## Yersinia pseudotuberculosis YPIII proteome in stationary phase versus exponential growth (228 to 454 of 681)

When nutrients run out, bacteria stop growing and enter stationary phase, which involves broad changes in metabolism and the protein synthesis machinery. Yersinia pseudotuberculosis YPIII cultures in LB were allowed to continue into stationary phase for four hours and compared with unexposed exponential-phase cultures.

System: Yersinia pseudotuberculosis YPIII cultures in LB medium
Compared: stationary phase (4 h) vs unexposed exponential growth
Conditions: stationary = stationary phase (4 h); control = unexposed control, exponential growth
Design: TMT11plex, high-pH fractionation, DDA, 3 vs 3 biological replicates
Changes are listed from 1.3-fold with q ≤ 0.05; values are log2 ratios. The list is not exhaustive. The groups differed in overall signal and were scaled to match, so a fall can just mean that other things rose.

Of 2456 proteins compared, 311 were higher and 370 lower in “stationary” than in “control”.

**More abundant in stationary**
YPK_1564 (NADH-quinone oxidoreductase subunit F) | +0.7, 3/3 agree
YPK_0968 (Maltodextrin-binding protein) | +0.7, 3/3 agree
YPK_1391 (NADP-dependent malic enzyme) | +0.6, 3/3 agree
YPK_1591 | +0.6, 3/3 agree
YPK_3853 (Aminotransferase) | +0.6, 3/3 agree
YPK_1731 (Selenoprotein ydfZ) | +0.6, 3/3 agree
dapD (2,3,4,5-tetrahydropyridine-2,6-dicarboxylate N-succinyltransferase) | +0.6, 3/3 agree
fbp (Fructose-1,6-bisphosphatase class 1) | +0.6, 3/3 agree
YPK_0436 (Sugar isomerase (SIS)) | +0.6, 3/3 agree
YPK_0035 (Superoxide dismutase) | +0.6, 3/3 agree
mgsA (Methylglyoxal synthase) | +0.6, 3/3 agree
atpF (ATP synthase subunit b) | +0.6, 3/3 agree
YPK_1075 (Chaperone protein Skp) | +0.6, 3/3 agree
YPK_0999 (Oligogalacturonate-specific porin) | +0.6, 3/3 agree
YPK_3380 (L-fucose isomerase-like protein) | +0.6, 3/3 agree
YPK_0559 (Oxidoreductase domain protein) | +0.6, 3/3 agree
YPK_0127 (Periplasmic binding protein/LacI transcriptional regulator) | +0.6, 3/3 agree
atpG (ATP synthase gamma chain) | +0.6, 3/3 agree
YPK_3398 (Carbohydrate uptake ABC transporter 2 (CUT2) family, periplasmic carbohydrate-binding protein) | +0.6, 3/3 agree
cutC (PF03932 family protein CutC) | +0.6, 3/3 agree
ruvB (Holliday junction branch migration complex subunit RuvB) | +0.6, 3/3 agree
YPK_3468 | +0.6, 3/3 agree
nuoA (NADH-quinone oxidoreductase subunit A) | +0.6, 3/3 agree
YPK_0588 (Transcriptional regulator, LacI family) | +0.6, 3/3 agree
YPK_4090 | +0.6, 3/3 agree
tal (Transaldolase) | +0.6, 3/3 agree
YPK_2992 (beta-N-acetylhexosaminidase) | +0.6, 3/3 agree
pyrC (Dihydroorotase) | +0.6, 3/3 agree
YPK_3583 | +0.6, 3/3 agree
YPK_1961 (ABC transporter related) | +0.6, 3/3 agree
YPK_1152 (Phosphoglucomutase) | +0.6, 3/3 agree
pepQ (Xaa-Pro dipeptidase) | +0.6, 3/3 agree
YPK_0230 (Phosphoglycolate phosphatase) | +0.6, 3/3 agree
YPK_2615 (Cytotoxic necrotizing factor) | +0.6, 3/3 agree
napA (Periplasmic nitrate reductase) | +0.6, 3/3 agree
YPK_0170 (RNA binding S1 domain protein) | +0.6, 3/3 agree
nuoK (NADH-quinone oxidoreductase subunit K) | +0.6, 3/3 agree
YPK_2998 (N-acetylglucosamine-6-phosphate deacetylase) | +0.6, 3/3 agree
YPK_0498 (Endoribonuclease L-PSP) | +0.6, 3/3 agree
YPK_0858 | +0.6, 3/3 agree
YPK_0039 (Formate dehydrogenase iron-sulfur subunit) | +0.6, 3/3 agree
YPK_1838 (NLP/P60 protein) | +0.6, 3/3 agree
cysD (Sulfate adenylyltransferase subunit 2) | +0.6, 3/3 agree
YPK_1563 (NADH-quinone oxidoreductase subunit E) | +0.6, 3/3 agree
YPK_2977 | +0.6, 3/3 agree
YPK_0984 (Sulfatase) | +0.6, 3/3 agree
YPK_2136 (Pyruvate kinase) | +0.6, 3/3 agree
YPK_0471 (Nitrilase/cyanide hydratase and apolipoprotein N-acyltransferase) | +0.6, 3/3 agree
YPK_3297 (Glycerophosphoryl diester phosphodiesterase) | +0.6, 3/3 agree
YPK_0838 | +0.6, 3/3 agree
YPK_0985 (Radical SAM domain protein) | +0.5, 2/2 agree
YPK_1732 (3-deoxy-D-manno-oct-2-ulosonic acid (Kdo) hydroxylase) | +0.5, 3/3 agree
YPK_0986 (Glycosyl hydrolase family 88) | +0.5, 3/3 agree
maeA (NAD-dependent malic enzyme) | +0.5, 3/3 agree
YPK_1518 (YfcL protein) | +0.5, 3/3 agree
YPK_1216 (Uncharacterized protein) | +0.5, 3/3 agree
YPK_0658 (Esterase YqiA) | +0.5, 3/3 agree
YPK_0101 (2-dehydro-3-deoxygluconokinase) | +0.5, 3/3 agree
YPK_4028 (Glucose-1-phosphate thymidylyltransferase) | +0.5, 3/3 agree
YPK_0850 (Transketolase) | +0.5, 3/3 agree
YPK_3303 | +0.5, 3/3 agree
YPK_2184 | +0.5, 3/3 agree
YPK_3300 | +0.5, 3/3 agree
YPK_3511 (DUF721 domain-containing protein) | +0.5, 2/2 agree
YPK_RS17470 | +0.5, 3/3 agree
atpC (ATP synthase epsilon chain) | +0.5, 3/3 agree
YPK_1020 (Beta-lactamase domain protein) | +0.5, 3/3 agree
YPK_0856 (Oxidative stress defense protein) | +0.5, 3/3 agree
YPK_2946 (Aldose 1-epimerase) | +0.5, 3/3 agree
YPK_4189 (Glutamine synthetase) | +0.5, 3/3 agree
YPK_1019 (DSBA-like thioredoxin domain-containing protein) | +0.5, 3/3 agree
YPK_1883 (Glutathione S-transferase domain) | +0.5, 3/3 agree
YPK_0231 | +0.5, 3/3 agree
YPK_2380 | +0.5, 3/3 agree
YPK_0589 (Extracellular solute-binding protein family 1) | +0.5, 3/3 agree
YPK_3982 (DUF2500 domain-containing protein) | +0.5, 3/3 agree
YPK_0601 (Polyketide cyclase/dehydrase) | +0.5, 3/3 agree
YPK_2396 (Flagellar hook-length control protein) | +0.5, 3/3 agree
atpB (ATP synthase subunit a) | +0.5, 3/3 agree
nuoB (NADH-quinone oxidoreductase subunit B) | +0.5, 3/3 agree
YPK_0603 (Endoribonuclease L-PSP) | +0.5, 3/3 agree
YPK_3778 (Peptidyl-prolyl cis-trans isomerase) | +0.5, 3/3 agree
YPK_3983 (DUF1820 domain-containing protein) | +0.5, 3/3 agree
YPK_2438 (Ferritin) | +0.5, 3/3 agree
YPK_0602 (YheO domain protein) | +0.5, 3/3 agree
YPK_2996 (PTS system, N-acetylglucosamine-specific IIBC subunit) | +0.5, 3/3 agree
aroA (3-phosphoshikimate 1-carboxyvinyltransferase) | +0.5, 3/3 agree
YPK_0615 (Uncharacterized protein) | +0.5, 3/3 agree
atpD (ATP synthase subunit beta) | +0.5, 3/3 agree
YPK_1903 | +0.5, 3/3 agree
add (Adenosine deaminase) | +0.5, 3/3 agree
YPK_1441 (Aldo/keto reductase) | +0.5, 3/3 agree
YPK_0767 (Leucine rich repeat variant) | +0.5, 3/3 agree
frdC (Fumarate reductase subunit C) | +0.5, 3/3 agree
YPK_2374 (ABC transporter related) | +0.5, 3/3 agree
YPK_3837 (Subtilase cytotoxin subunit B) | +0.5, 3/3 agree
YPK_2363 (NAD(P)H dehydrogenase (quinone)) | +0.5, 3/3 agree
YPK_0019 (OmpA/MotB domain protein) | +0.5, 3/3 agree
YPK_0990 (PTS system mannose/fructose/sorbose family IID component) | +0.5, 3/3 agree
YPK_3356 (T-protein) | +0.5, 3/3 agree
YPK_2955 | +0.5, 3/3 agree
YPK_1829 | +0.5, 3/3 agree
atpH (ATP synthase subunit delta) | +0.5, 3/3 agree
YPK_4032 | +0.5, 3/3 agree
YPK_1594 (Glycosyl transferase family 3) | +0.5, 3/3 agree
PIBX064 | +0.5, 3/3 agree
fadR (Fatty acid metabolism regulator protein) | +0.5, 3/3 agree
nudK (GDP-mannose pyrophosphatase) | +0.5, 3/3 agree
YPK_0434 (Monosaccharide-transporting ATPase) | +0.5, 3/3 agree
YPK_1842 (Putative phosphoenolpyruvate synthase regulatory protein) | +0.5, 3/3 agree
YPK_2069 (Oligopeptide transport system permease protein OppB) | +0.4, 3/3 agree
crl (Sigma factor-binding protein Crl) | +0.4, 3/3 agree
murQ (N-acetylmuramic acid 6-phosphate etherase) | +0.4, 3/3 agree
YPK_0130 (PfkB domain protein) | +0.4, 3/3 agree

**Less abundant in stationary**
dnaK (Chaperone protein DnaK) | -0.8, 3/3 agree
PIBX076 | -0.7, 3/3 agree
zapB (Cell division protein ZapB) | -0.7, 3/3 agree
YPK_2833 (Methyl-accepting chemotaxis sensory transducer with Cache sensor) | -0.7, 3/3 agree
YPK_3049 (methylmalonate-semialdehyde dehydrogenase (CoA acylating)) | -0.7, 3/3 agree
PIBX075 | -0.7, 3/3 agree
YPK_0071 (Periplasmic binding protein) | -0.7, 3/3 agree
hutI (Imidazolonepropionase) | -0.7, 3/3 agree
dnaJ (Chaperone protein DnaJ) | -0.7, 3/3 agree
trhO (tRNA uridine(34) hydroxylase) | -0.7, 3/3 agree
YPK_1953 (Putative virulence factor SrfB) | -0.7, 3/3 agree
YPK_1550 (Phosphate acetyltransferase) | -0.7, 3/3 agree
YPK_3920 | -0.7, 3/3 agree
PIBX018 | -0.7, 3/3 agree
YPK_3985 (P-type Zn(2+) transporter) | -0.7, 3/3 agree
YPK_3452 (peptidase Do) | -0.7, 3/3 agree
YPK_1886 | -0.7, 3/3 agree
YPK_1179 | -0.7, 3/3 agree
YPK_4162 (Integrase family protein) | -0.7, 3/3 agree
YPK_0057 (D-xylose-binding periplasmic protein) | -0.7, 3/3 agree
YPK_1273 (Inositol-1-monophosphatase) | -0.7, 3/3 agree
YPK_4231 (Phosphate-binding protein PstS) | -0.7, 3/3 agree
YPK_0366 | -0.7, 3/3 agree
YPK_3224 | -0.7, 2/2 agree
YPK_1227 (DUF2184 domain-containing protein) | -0.7, 3/3 agree
YPK_2711 (Cationic amino acid ABC transporter, periplasmic binding protein) | -0.7, 3/3 agree
YPK_3276 (Phosphate regulon transcriptional regulatory protein PhoB) | -0.7, 3/3 agree
YPK_3512 | -0.7, 3/3 agree
YPK_1841 (Phospho-2-dehydro-3-deoxyheptonate aldolase) | -0.7, 3/3 agree
YPK_0080 (Sulfatase) | -0.7, 3/3 agree
hslV (ATP-dependent protease subunit HslV) | -0.7, 3/3 agree
YPK_1375 (Extracellular solute-binding protein family 1) | -0.7, 3/3 agree
YPK_4125 (Sulfate ABC transporter, periplasmic sulfate-binding protein) | -0.7, 3/3 agree
YPK_1275 | -0.7, 3/3 agree
PIBX097 | -0.7, 3/3 agree
YPK_1772 (YebV family protein) | -0.7, 3/3 agree
YPK_3962 (sn-glycerol-3-phosphate-binding periplasmic protein UgpB) | -0.6, 3/3 agree
YPK_1140 | -0.6, 3/3 agree
rlmN (Dual-specificity RNA methyltransferase RlmN) | -0.6, 3/3 agree
thrS (Threonine--tRNA ligase) | -0.6, 3/3 agree
PIBX042 | -0.6, 3/3 agree
YPK_1183 (Anti-sigma-E factor RseA) | -0.6, 3/3 agree
YPK_3349 | -0.6, 3/3 agree
YPK_1438 (Nucleoside transporter) | -0.6, 3/3 agree
YPK_1863 (Superoxide dismutase) | -0.6, 3/3 agree
rlmE (Ribosomal RNA large subunit methyltransferase E) | -0.6, 3/3 agree
rpmF (Large ribosomal subunit protein bL32) | -0.6, 3/3 agree
YPK_2039 (Pseudouridine synthase) | -0.6, 3/3 agree
YPK_0613 (Putative phage terminase, small subunit) | -0.6, 2/2 agree
YPK_1116 (Ribonucleoside-diphosphate reductase subunit beta) | -0.6, 3/3 agree
YPK_1850 (FeS assembly protein SufD) | -0.6, 3/3 agree
YPK_1767 (Uncharacterized protein) | -0.6, 3/3 agree
YPK_1606 (Outer membrane protein X) | -0.6, 3/3 agree
YPK_1479 (Type VI secretion protein, VC_A0107 family) | -0.6, 2/2 agree
YPK_2691 | -0.6, 3/3 agree
sufS (Cysteine desulfurase) | -0.6, 3/3 agree
tgt (Queuine tRNA-ribosyltransferase) | -0.6, 3/3 agree
YPK_4021 (Amino acid permease-associated region) | -0.6, 3/3 agree
YPK_2428 (FlgN family protein) | -0.6, 3/3 agree
YPK_1894 (Phage shock protein A, PspA) | -0.6, 3/3 agree
astD (N-succinylglutamate 5-semialdehyde dehydrogenase) | -0.6, 3/3 agree
rpsB (Small ribosomal subunit protein uS2) | -0.6, 3/3 agree
rpmH (Large ribosomal subunit protein bL34) | -0.6, 3/3 agree
YPK_3893 (ABC transporter related) | -0.6, 3/3 agree
PIBX049 | -0.6, 3/3 agree
YPK_4188 | -0.6, 3/3 agree
YPK_2043 (anthranilate synthase) | -0.6, 3/3 agree
YPK_1811 (Fructosamine kinase) | -0.6, 3/3 agree
YPK_0280 (Bacterioferritin-associated ferredoxin) | -0.6, 2/2 agree
YPK_1611 (Monosaccharide-transporting ATPase) | -0.6, 3/3 agree
YPK_4235 (Phosphate-specific transport system accessory protein PhoU) | -0.6, 3/3 agree
YPK_4080 (Glutaredoxin-family domain protein) | -0.6, 3/3 agree
YPK_2030 (Aconitate hydratase) | -0.6, 3/3 agree
sufE (Cysteine desulfuration protein SufE) | -0.6, 3/3 agree
YPK_2633 (endopeptidase La) | -0.6, 3/3 agree
YPK_2033 | -0.6, 3/3 agree
YPK_2463 (Integral membrane protein TerC) | -0.6, 3/3 agree
rpsU (Small ribosomal subunit protein bS21) | -0.6, 3/3 agree
rplY (Large ribosomal subunit protein bL25) | -0.6, 3/3 agree
PIBX091 | -0.6, 3/3 agree
YPK_2014 (NAD-dependent epimerase/dehydratase) | -0.6, 3/3 agree
infB (Translation initiation factor IF-2) | -0.6, 3/3 agree
metK (S-adenosylmethionine synthase) | -0.6, 3/3 agree
rpsD (Small ribosomal subunit protein uS4) | -0.6, 3/3 agree
YPK_2749 (ABC transporter related) | -0.6, 3/3 agree
YPK_2410 (Putative sugar-binding periplasmic protein) | -0.6, 3/3 agree
rplO (Large ribosomal subunit protein uL15) | -0.6, 3/3 agree
YPK_3138 (Uncharacterized protein) | -0.6, 2/2 agree
YPK_0068 (ABC transporter related) | -0.6, 3/3 agree
rplB (Large ribosomal subunit protein uL2) | -0.6, 3/3 agree
rplD (Large ribosomal subunit protein uL4) | -0.6, 3/3 agree
YPK_3889 (TonB-dependent heme/hemoglobin receptor family protein) | -0.6, 3/3 agree
YPK_2549 (Integral membrane protein TerC) | -0.6, 3/3 agree
rpmI (Large ribosomal subunit protein bL35) | -0.6, 3/3 agree
YPK_2668 (30S ribosomal protein S1) | -0.6, 3/3 agree
rpsQ (Small ribosomal subunit protein uS17) | -0.5, 3/3 agree
rpsL (Small ribosomal subunit protein uS12) | -0.5, 3/3 agree
YPK_3010 (Extracellular solute-binding protein family 3) | -0.5, 3/3 agree
YPK_3195 | -0.5, 3/3 agree
rpsS (Small ribosomal subunit protein uS19) | -0.5, 3/3 agree
rplM (Large ribosomal subunit protein uL13) | -0.5, 3/3 agree
YPK_0235 (Nitrite reductase (NAD(P)H), large subunit) | -0.5, 3/3 agree
lsrF (3-hydroxy-5-phosphonooxypentane-2,4-dione thiolase) | -0.5, 3/3 agree
rpsG (Small ribosomal subunit protein uS7) | -0.5, 3/3 agree
rplU (Large ribosomal subunit protein bL21) | -0.5, 3/3 agree
YPK_1326 (DUF1508 domain-containing protein) | -0.5, 3/3 agree
rplR (Large ribosomal subunit protein uL18) | -0.5, 3/3 agree
YPK_1418 (Peptidase M24) | -0.5, 3/3 agree
rplF (Large ribosomal subunit protein uL6) | -0.5, 3/3 agree
rplV (Large ribosomal subunit protein uL22) | -0.5, 3/3 agree
rimP (Ribosome maturation factor RimP) | -0.5, 3/3 agree
YPK_1678 (Pseudouridine synthase) | -0.5, 3/3 agree
rpsJ (Small ribosomal subunit protein uS10) | -0.5, 3/3 agree